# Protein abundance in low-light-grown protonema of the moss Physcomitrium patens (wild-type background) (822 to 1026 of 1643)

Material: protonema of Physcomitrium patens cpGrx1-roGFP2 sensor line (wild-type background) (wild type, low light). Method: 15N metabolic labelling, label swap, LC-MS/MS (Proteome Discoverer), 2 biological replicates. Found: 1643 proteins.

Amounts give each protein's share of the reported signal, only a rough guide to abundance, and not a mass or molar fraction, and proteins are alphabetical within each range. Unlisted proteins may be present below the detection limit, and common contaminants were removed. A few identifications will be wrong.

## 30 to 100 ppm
  AAF26969.1), -related
  PhpafMp29, YP_539028.1 nad9 NADH dehydrogenase subunit 9
  PhpapaCp002, NP_904165.1 rps7 ribosomal protein S7
  PhpapaCp079, NP_904242.1 ndhI NADH dehydrogenase subunit I
  PhpapaCp083, NP_904246.1 ycf1 hypothetical protein
  Pp1s101_184V6.1, Phypa_441643 protein sequence for n-acetyl-gamma-glutamyl-phosphate reductase
  Pp1s101_8V6.1, Phypa_441500 protein sequence for F18B13.15
  Pp1s102_67V6.1, Phypa_441669 protein sequence for 60s ribosomal protein l35
  Pp1s103_66V6.1, Phypa_441832 protein sequence for atp synthase b chain
  Pp1s107_189V6.1, Phypa_442307 protein sequence for methionyl-trna synthetase
  Pp1s109_52V6.1, Phypa_442498 protein sequence for gene ftsZ1-2 cell division protein
  Pp1s10_175V6.1, Phypa_424715 protein sequence for ubiquinol--cytochrome-c reductase-like protein
  Pp1s10_341V6.1, Phypa_424767 protein sequence for thiazole biosynthetic enzyme
  Pp1s10_369V6.1, Phypa_424930 protein sequence for 60s ribosomal protein l4
  Pp1s110_13V6.1, Phypa_442565 protein sequence for MTG13.14
  Pp1s114_123V6.2, Phypa_442932 protein sequence for uroporphyrinogen decarboxylase
  Pp1s114_95V6.1, Phypa_442906 protein sequence for rubisco subunit binding-protein alpha subunit
  Pp1s115_193V6.1, Phypa_443030 protein sequence for cytochrome p450
  Pp1s119_14V6.1, Phypa_443579 protein sequence for T2L20.17
  Pp1s119_22V6.2, Phypa_443537 protein sequence for 3-oxoacyl-synthase iii
  Pp1s119_57V6.1, Phypa_443513 protein sequence for abc transporter related
  Pp1s11_243V6.1, Phypa_424982 protein sequence for nucleolar protein expressed
  Pp1s121_135V6.4, Phypa_443712 protein sequence for pi starvation-induced protein
  Pp1s121_53V6.1, Phypa_443738 protein sequence for heavy metal atpase
  Pp1s123_165V6.1, Phypa_443968
  Pp1s12_316V6.1, Phypa_425419 protein sequence for ribulose- -bisphosphate carboxylase oxygenase small subunit n-methyltransferase i
  Pp1s131_107V6.1, Phypa_216637 protein sequence for sucrose-phosphate synthase
  Pp1s131_178V6.1, Phypa_166996 protein sequence for T3P4.5
  Pp1s131_4V6.1, Phypa_444700 protein sequence for uracil phosphoribosyltransferase
  Pp1s138_36V6.1, Phypa_445397 protein sequence for eukaryotic translation initiation factor 3
  Pp1s13_59V6.1, Phypa_425726 protein sequence for T2N18.19
  Pp1s140_7V6.1, Phypa_445633 protein sequence for MYJ24.5
  Pp1s141_43V6.1, Phypa_445652 protein sequence for ribosomal protein l11
  Pp1s141_83V6.1, Phypa_445668 protein sequence for branched-chain-amino-acid aminotransferase
  Pp1s142_120V6.1, Phypa_445784 protein sequence for seryl-trna synthetase
  Pp1s144_158V6.1, Phypa_445997 protein sequence for contains ESTs D24984(R2885),D22245(C10593) from Oryza sativa
  Pp1s144_8V6.1, Phypa_445954 protein sequence for ascorbate oxidase
  Pp1s147_2V6.1, Phypa_446256 protein sequence for nadh:ubiquinone oxidoreductase b14 subunit
  Pp1s14_251V6.1, Phypa_426033 protein sequence for tyrosyl-trna synthetase
  Pp1s150_114V6.4, Phypa_446519 protein sequence for gene abca2 abc transporter retinal flippase subfamily
  Pp1s157_76V6.3, Phypa_447159 protein sequence for ferredoxin-thioredoxin reductase
  Pp1s158_12V6.1, Phypa_447283 protein sequence for vacuolar atp synthase subunit c
  Pp1s158_40V6.1, Phypa_447303 protein sequence for cytosolic acetyl- carboxylase
  Pp1s159_111V6.1, Phypa_447312 protein sequence for Serine/threonine-protein kinase SNT7, chloroplast precursor (Stt7 homolog)
  Pp1s15_183V6.2, Phypa_426332 protein sequence for amp-activated protein gamma regulatory
  Pp1s15_447V6.1, Phypa_426100
  Pp1s160_96V6.1, Phypa_447419 protein sequence for adenylyl cyclase-associated protein
  Pp1s165_54V6.1, Phypa_447866 protein sequence for F3E22.14
  Pp1s165_65V6.1, Phypa_447888 protein sequence for latex-abundant protein
  Pp1s16_116V6.1, Phypa_426507 protein sequence for cytochrome p450
  Pp1s173_154V6.1, Phypa_448537 protein sequence for short-chain dehydrogenase reductase sdr
  Pp1s180_129V6.1, Phypa_449060 protein sequence for hydroxymethylglutaryl- synthase
  Pp1s183_17V6.1, Phypa_449317 protein sequence for gene sar13 gtp-binding protein sar1a
  Pp1s188_15V6.1, Phypa_449655 protein sequence for 2-isopropylmalate synthase b
  Pp1s188_69V6.1, Phypa_449636 protein sequence for pgps expressed
  Pp1s189_19V6.2, Phypa_449772
  Pp1s18_113V6.1, Phypa_427089 protein sequence for 60s ribosomal protein l4
  Pp1s18_87V6.1, Phypa_426946 protein sequence for rna binding
  Pp1s195_48V6.2, Phypa_450195 protein sequence for mannose-6-phosphate isomerase
  Pp1s197_146V6.3, Phypa_450338 protein sequence for nitrite reductase
  Pp1s197_20V6.1, Phypa_450358 protein sequence for gene ykt6a1 vamp-like protein ykt62
  Pp1s198_147V6.1, Phypa_450430 protein sequence for MAH20.10
  Pp1s198_61V6.1, Phypa_450511 protein sequence for aldo keto
  Pp1s1_141V6.1, Phypa_422103 protein sequence for spfh domain-containing protein 2
  Pp1s1_534V6.1, Phypa_421815 protein sequence for oep37 ion channel
  Pp1s201_25V6.1, Phypa_450763 protein sequence for 14-3-3 protein lil 1433-3
  Pp1s201_84V6.1, Phypa_450735 protein sequence for pyruvate dehydrogenase e1 component alpha subunit
  Pp1s207_81V6.1, Phypa_451106 protein sequence for l-galactose dehydrogenase
  Pp1s207_94V6.1, Phypa_451096 protein sequence for strong similarity to initiation factor eif-gb
  Pp1s20_67V6.1, Phypa_427340 protein sequence for hydroxymethylbutenyl 4-diphosphate synthase
  Pp1s212_78V6.1, Phypa_451510 protein sequence for 50s ribosomal protein
  Pp1s214_35V6.1, Phypa_451677 protein sequence for proteasome subunit alpha type 3
  Pp1s214_66V6.2, Phypa_451693 protein sequence for plastid terminal oxidase
  Pp1s215_24V6.1, Phypa_451714 protein sequence for -bisphosphoglycerate-independent phosphoglycerate mutase
  Pp1s217_25V6.1, Phypa_451836 protein sequence for ran-binding protein 1
  Pp1s219_73V6.2, Phypa_451956 protein sequence for T1P2.12
  Pp1s221_8V6.1, Phypa_452104 protein sequence for proteasome subunit alpha
  Pp1s224_46V6.1, Phypa_452399 protein sequence for 1-aminocyclopropane-1-carboxylate deaminase
  Pp1s226_16V6.1, Phypa_452494 protein sequence for 2-nitropropane dioxygenase npd
  Pp1s227_85V6.1, Phypa_452608 protein sequence for 40s ribosomal protein
  Pp1s22_258V6.1, Phypa_427815 protein sequence for adenylate kinase
  Pp1s22_333V6.1, Phypa_428089
  Pp1s22_381V6.1, Phypa_427911 protein sequence for tetratricopeptide repeat
  Pp1s22_76V6.1, Phypa_427955 protein sequence for 60s ribosomal protein
  Pp1s230_36V6.1, Phypa_452767 protein sequence for pyridine nucleotide binding protein
  Pp1s233_94V6.1, Phypa_452880 protein sequence for rnase l inhibitor-like protein
  Pp1s238_46V6.1, Phypa_453265 protein sequence for cytochrome c oxidase polypeptide vc
  Pp1s243_71V6.1, Phypa_453574 protein sequence for F14N22.21
  Pp1s24_254V6.1, Phypa_428404 protein sequence for atp synthase
  Pp1s255_17V6.1, Phypa_454197 protein sequence for gene abcg2 atp-binding cassette superfamily
  Pp1s258_52V6.1, Phypa_454408 protein sequence for heat shock protein 90
  Pp1s25_204V6.1, Phypa_428442 protein sequence for nadh dehydrogenase i subunit n
  Pp1s263_36V6.1, Phypa_454635 protein sequence for aspartate-semialdehyde dehydrogenase
  Pp1s269_44V6.1, Phypa_454906 protein sequence for nodal modulator 2
  Pp1s274_79V6.2, Phypa_455173 protein sequence for thioredoxin x
  Pp1s276_108V6.1, Phypa_455339 protein sequence for T27F4.17
  Pp1s277_10V6.3, Phypa_455384 protein sequence for zeta-carotene desaturase
  Pp1s279_63V6.1, Phypa_455448 protein sequence for selt selw selh selenoprotein domain containing protein
  Pp1s27_149V6.1, Phypa_429034
  Pp1s280_13V6.2, Phypa_455515 protein sequence for methionine sulfoxide reductase type
  Pp1s281_108V6.1, Phypa_455589 protein sequence for wd40 repeat-containing protein
  Pp1s28_168V6.2, Phypa_429141 protein sequence for chorismate synthase
  Pp1s28_172V6.1, Phypa_429273
  Pp1s28_193V6.3, Phypa_429293 protein sequence for pre-mrna-splicing factor sf2
  Pp1s293_91V6.1, Phypa_456149 protein sequence for phosphoglycerate kinase
  Pp1s294_50V6.1, Phypa_456215 protein sequence for dihydroorotate dehydrogenase family protein
  Pp1s294_52V6.1, Phypa_456222
  Pp1s296_11V6.2, Phypa_456284 protein sequence for transitional endoplasmic reticulum
  Pp1s29_150V6.1, Phypa_429343 protein sequence for fork head domain protein, putative from Plasmodium falciparum
  Pp1s2_241V6.1, Phypa_422637 protein sequence for T1N15.5
  Pp1s306_84V6.1, Phypa_456718 protein sequence for oxygen-evolving enhancer protein 1
  Pp1s309_15V6.2, Phypa_456846 protein sequence for coatomer subunit beta
  Pp1s30_253V6.1, Phypa_429616 protein sequence for peroxiredoxin q
  Pp1s30_255V6.2, Phypa_429647 protein sequence for ascorbate peroxidase
  Pp1s310_3V6.1, Phypa_456896 protein sequence for glycyl-trna synthetase
  Pp1s313_15V6.1, Phypa_457081 protein sequence for 40s ribosomal protein s28
  Pp1s318_21V6.1, Phypa_457305 protein sequence for at5g52920 mxc20_15
  Pp1s32_349V6.1, Phypa_430188 protein sequence for peroxiredoxin 6
  Pp1s332_33V6.1, Phypa_457705 protein sequence for malate oxidoreductase
  Pp1s334_38V6.1, Phypa_457805 protein sequence for 60s ribosomal protein l14
  Pp1s33_27V6.1, Phypa_430264 protein sequence for fad dependent oxidoreductase
  Pp1s33_393V6.3, Phypa_430279
  Pp1s34_178V6.1, Phypa_430581 protein sequence for af411777_1 at2g30700
  Pp1s34_237V6.2, Phypa_430797 protein sequence for pglp1 (2-phosphoglycolate phosphatase 1) phosphoglycolate phosphatase
  Pp1s34_241V6.1, Phypa_430811 protein sequence for l-galactono- -lactone dehydrogenase
  Pp1s352_68V6.1, Phypa_458427 protein sequence for dihydrolipoyl dehydrogenase
  Pp1s355_45V6.3, Phypa_458547 protein sequence for glutathione transferase zeta 1
  Pp1s358_20V6.1, Phypa_458686 protein sequence for phenylalanyl-trnaalpha subunit
  Pp1s35_215V6.1, Phypa_430888 protein sequence for transcriptional coactivator-like protein
  Pp1s363_23V6.1, Phypa_458774
  Pp1s365_30V6.1, Phypa_458844 protein sequence for 40S ribosomal protein S7 from Brassica oleracea
  Pp1s367_8V6.1, Phypa_199375 protein sequence for mitochondrial import receptor subunit tom40
  Pp1s369_6V6.1, Phypa_458901 protein sequence for aminotransferase 2
  Pp1s36_3V6.1, Phypa_431104 protein sequence for flavin reductase domain protein fmn-binding
  Pp1s372_25V6.1, Phypa_459047 protein sequence for magnesium protoporphyrin o-methyltransferase
  Pp1s375_35V6.2, Phypa_459150 protein sequence for MQB2.40
  Pp1s378_8V6.1, Phypa_459247 protein sequence for 50s ribosomal protein l31
  Pp1s392_46V6.1, Phypa_459640 protein sequence for ozone-responsive stress-related protein
  Pp1s39_197V6.1, Phypa_431966 protein sequence for eukaryotic translation initiation factor 4e
  Pp1s39_248V6.1, Phypa_431964
  Pp1s3_216V6.1, Phypa_422846 protein sequence for gene nfa1504 nucleosome chromatin assembly factor group
  Pp1s3_514V6.2, Phypa_422858 protein sequence for tryptophan synthase subunit beta
  Pp1s3_520V6.1, Phypa_422804 protein sequence for chloroplast precursor
  Pp1s400_36V6.1, Phypa_459793 protein sequence for threonyl-trna synthetase
  Pp1s409_45V6.1, Phypa_460022 protein sequence for 40s ribosomal protein
  Pp1s41_177V6.1, Phypa_432255 protein sequence for gene aldh12a aldehyde dehydrogenase
  Pp1s421_8V6.1, Phypa_460240 protein sequence for abscisic acid-induced
  Pp1s428_9V6.1, Phypa_460381
  Pp1s42_181V6.1, Phypa_432415 protein sequence for ubiquitin carboxyl-terminal
  Pp1s433_22V6.1, Phypa_460481 protein sequence for peroxisomal biogenesis
  Pp1s43_170V6.4, Phypa_432640 protein sequence for T18B16.90
  Pp1s43_232V6.1, Phypa_432669 protein sequence for F10M23.240
  Pp1s43_48V6.1, Phypa_432554 protein sequence for 3 -phosphoadenosine-5 -phosphosulfate reductase
  Pp1s440_14V6.1, Phypa_460571 protein sequence for Protein C10orf58 homolog precursor from Rattus norvegicus
  Pp1s44_215V6.1, Phypa_432688 protein sequence for MDK4.1
  Pp1s45_232V6.1, Phypa_432977 protein sequence for Probable methionyl-tRNA synthetase (Methionine--tRNA ligase) (MetRS) from Oryza sativa
  Pp1s45_76V6.2, Phypa_432992 protein sequence for protoporphyrinogen oxidase
  Pp1s46_159V6.1, Phypa_433212 protein sequence for glutamyl-trna cytoplasmic
  Pp1s475_2V6.1, Phypa_461033 protein sequence for sucrase-like protein
  Pp1s47_46V6.1, Phypa_433238 protein sequence for gene patpa1501 26s protease regulatory subunit
  Pp1s48_71V6.1, Phypa_433477 protein sequence for 26s proteasome non-atpase regulatory subunit 8
  Pp1s495_6V6.1, Phypa_461210 protein sequence for ubiquitin carboxyl-terminal
  Pp1s49_260V6.1, Phypa_433695 protein sequence for 40s ribosomal protein
  Pp1s49_270V6.1, Phypa_433629 protein sequence for udp-d-glucose dehydrogenase
  Pp1s49_57V6.1, Phypa_433684 protein sequence for 2-c-methyl-d-erythritol -cyclodiphosphate synthase
  Pp1s4_13V6.3, Phypa_423191 protein sequence for endopeptidase clp chloroplast precursor
  Pp1s51_1V6.1, Phypa_434050 protein sequence for methyl binding domain
  Pp1s51_62V6.1, Phypa_433864 protein sequence for F2K13.170
  Pp1s526_10V6.1, Phypa_461394 protein sequence for flavonoid 3-monooxygenase
  Pp1s53_212V6.1, Phypa_434292 protein sequence for alpha- glucan phosphorylase
  Pp1s54_189V6.2, Phypa_434468 protein sequence for starch branching enzyme i
  Pp1s54_206V6.1, Phypa_434527 protein sequence for -dimethyl-8-ribityllumazine synthase
  Pp1s56_223V6.1, Phypa_209795 protein sequence for phosphoglycerate kinase
  Pp1s60_189V6.1, Phypa_435626 protein sequence for eukaryotic translation initiation factor 3 subunit
  Pp1s62_223V6.1, Phypa_436032 protein sequence for palmitoyl-protein thioesterase 1 precursor
  Pp1s62_34V6.1, Phypa_435974 protein sequence for 4-methyl-5(b-hydroxyethyl)-thiazol monophosphate biosynthesis enzyme
  Pp1s64_4V6.1, Phypa_436282 protein sequence for glycine-rich protein
  Pp1s64_7V6.1, Phypa_436240
  Pp1s65_295V6.1, Phypa_436441 protein sequence for proteasome subunit alpha type 5
  Pp1s69_154V6.1, Phypa_437160 protein sequence for acyl carrier protein
  Pp1s6_143V6.1, Phypa_423604 protein sequence for bipolar kinesin krp-
  Pp1s6_152V6.1, Phypa_423543 protein sequence for endosomal p24a protein
  Pp1s6_159V6.1, Phypa_423743 protein sequence for vacuolar proton
  Pp1s70_177V6.1, Phypa_437216 protein sequence for glucose-6-phosphate translocator
  Pp1s71_51V6.1, Phypa_437403
  Pp1s73_31V6.1, Phypa_437671 protein sequence for thylakoid lumenalkdachloroplast precursor
  Pp1s73_48V6.1, Phypa_437669
  Pp1s73_94V6.1, Phypa_437777 protein sequence for MMM17.22
  Pp1s7_123V6.1, Phypa_423871 protein sequence for alanine aminotransferase
  Pp1s81_135V6.1, Phypa_438962 protein sequence for senescence-associated protein
  Pp1s81_62V6.1, Phypa_438839 protein sequence for atp-dependent clp protease proteolytic subunit
  Pp1s83_150V6.2, Phypa_439125 protein sequence for T29A15.190
  Pp1s83_247V6.2, Phypa_439189 protein sequence for 60s ribosomal protein l14
  Pp1s83_69V6.1, Phypa_439059 protein sequence for heavy metal p-type atpase
  Pp1s84_209V6.1, Phypa_439345 protein sequence for cinnamyl alcohol dehydrogenase-like protein
  Pp1s85_19V6.1, Phypa_439526 protein sequence for hydrolase
  Pp1s86_206V6.1, Phypa_439602 protein sequence for ribosomal protein s17
  Pp1s86_22V6.1, Phypa_439651 protein sequence for T2L20.17
  Pp1s87_149V6.1, Phypa_439686 protein sequence for serine threonine protein kinase
  Pp1s87_57V6.1, Phypa_439746 protein sequence for F5H14.27
  Pp1s91_192V6.1, Phypa_440329 protein sequence for cytochrome p450
  Pp1s91_243V6.2, Phypa_440258 protein sequence for rab1 -family small gtpase
  Pp1s94_106V6.1, Phypa_440667 protein sequence for pyrophosphate-fructose-6-phosphate 1-phosphotransferase
  Pp1s94_26V6.1, Phypa_440640 protein sequence for phospholipase d alpha
  Pp1s9_107V6.2, Phypa_424592 protein sequence for 12-oxophytodienoic acid -reductase